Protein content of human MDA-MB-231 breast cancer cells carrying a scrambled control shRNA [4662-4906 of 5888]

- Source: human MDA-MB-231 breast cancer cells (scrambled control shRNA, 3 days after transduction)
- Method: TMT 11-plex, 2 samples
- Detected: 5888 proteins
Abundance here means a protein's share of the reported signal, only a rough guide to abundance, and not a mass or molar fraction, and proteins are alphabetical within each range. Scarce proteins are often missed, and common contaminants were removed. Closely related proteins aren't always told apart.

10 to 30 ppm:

- ACTBL2
- AKAP11
- ALG9
- ANK2
- ANKIB1
- ANO10
- ARHGAP45
- ARHGEF16
- ARL14EP
- ARPP19
- ARSB
- ASAP2
- ASF1A
- ATF2
- ATN1
- ATP6V1F
- BCAP29
- BRD7
- BUB1
- BUD13
- C14orf119
- C1orf52
- C2orf69
- CA13
- CA3
- CANT1
- CASC3
- CCDC127
- CCDC174
- CCDC71L
- CD320
- CDC26
- CENPH
- CHD3
- CIAO2A
- COL1A1
- COL4A2
- COMMD8
- CPNE8
- CSNK1E
- CSNK1G3
- CST6
- CTNNA2
- CTU1
- CXXC5
- CYB5R4
- CYTH2
- DCTPP1
- DDB2
- DDX52
- DGLUCY
- DHCR7
- DMAC2
- DNAJC13
- DOK1
- E2F4
- EEF2K
- EIF4EBP2
- EIF4ENIF1
- ELAVL2
- EMC3
- EP300
- ERAL1
- ERCC2
- ETV6
- EXOSC3
- F8A1
- FAM120B
- FAM76A
- FILIP1L
- FIS1
- FMNL2
- FRMD5
- FRMD8
- FSTL3
- FZD2
- GBF1
- GDPD1
- GHITM
- GLIPR1
- GMNN
- GNG10
- GPRIN1
- GTF2H5
- HAUS5
- HELZ
- HPGD
- HSP90AA4P
- IBA57
- IFT81
- ISCA1
- KIAA0319L
- KIAA1191
- KIAA2013
- KNL1
- KXD1
- LAMTOR5
- LARP6
- LENG1
- LEO1
- LGALSL
- LIMD2
- LPCAT2
- LYN
- LYRM2
- LZTS2
- MAP1LC3B
- MAP2K6
- MAPKAPK5
- MCAT
- MED21
- MED25
- MGAT1
- MGME1
- Mgu
- MITD1
- MLLT1
- MRM1
- MRPL20
- MSH3
- MTERF4
- MTFP1
- N4BP1
- NAA35
- NAALADL2
- NARS2
- NAXD
- NBR1
- NDUFA11
- NDUFB1
- NFKBIZ
- NFRKB
- NFYA
- NGDN
- NIPBL
- NPEPL1
- NSMCE3
- NSUN6
- NTAN1
- NUBPL
- OTULIN
- PAGE5
- PAXBP1
- PCBD2
- PDCL
- PDK1
- PET117
- PHC3
- PKIB
- PLEKHA1
- POLB
- POLR2L
- PRKACB
- PRKAR2B
- PSME4
- PTP4A1
- PTPRJ
- PTPRK
- QRSL1
- RALGPS2
- RAP1GAP2
- RAP2C
- RBM47
- RBM5
- RDH14
- RFX5
- RIT1
- RMI2
- RNASEH2B
- RNF126
- RNPC3
- RPUSD3
- RREB1
- RWDD1
- S100A8
- SCAF8
- SDC1
- SDSL
- SEC14L3
- SENP1
- SGF29
- SH3RF1
- SHANK2
- SHB
- SHPK
- SIKE1
- SIRT1
- SIX4
- SKIC3
- SMCR8
- SNUPN
- SNX17
- SOS1
- SPRY4
- SPTY2D1
- STARD10
- STAT6
- STBD1
- STK38L
- SULT1A4
- SUMF1
- SUV39H1
- SYNGR2
- TAF4
- TAGLN3
- TCEA2
- TIMMDC1
- TMED4
- TMEM120A
- TMEM30A
- TNPO2
- TOM1L1
- TPRG1L
- TRAF6
- TRAPPC2L
- TRIM38
- TUSC2
- UBAC1
- UBE2G1
- UBP1
- UPF2
- USP22
- USP24
- UTP25
- UVRAG
- VAMP2
- VAMP7
- VPS50
- VTI1B
- VWA8
- WDR6
- WDSUB1
- WRAP53
- WWC2
- WWP2
- YEATS4
- ZFAND2B
- ZFAND6
- ZFC3H1
- ZFYVE1
- ZMIZ1
- ZNF593
- ZNF687
- ZNF740
- ZNF830